**C1qtnf5 (Complement C1q tumor necrosis factor-related protein 5) in Rattus norvegicus [Q5FVH0]**

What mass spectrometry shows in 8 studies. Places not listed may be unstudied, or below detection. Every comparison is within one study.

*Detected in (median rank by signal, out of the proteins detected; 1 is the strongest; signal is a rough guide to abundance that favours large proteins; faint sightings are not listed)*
- bone marrow mesenchymal stromal cells  no. 1400 of 7300 (1 study)
- biotube graft  no. 1100 of 1600 (1 study)
- spinal cord  no. 2300 of 6900 (2 studies, 200 to 4500)
- atrial cardiomyocytes  no. 2000 of 4400 (1 study)
- cardiac fibroblasts  no. 1900 of 2800 (1 study)
- glomerulus  no. 3500 of 6200 (1 study)

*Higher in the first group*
- membrane-enriched fraction of rat L6 myoblast cell line differentiated into myotubes | 1 day of differentiation vs undifferentiated myoblasts | 2-fold (n=3)
- membrane-enriched fraction of rat L6 myoblast cell line differentiated into myotubes | 3 days of differentiation vs undifferentiated myoblasts | 3.4-fold (n=3)
- membrane-enriched fraction of rat L6 myoblast cell line differentiated into myotubes | 7-day myotubes vs undifferentiated myoblasts | 4.3-fold (n=3)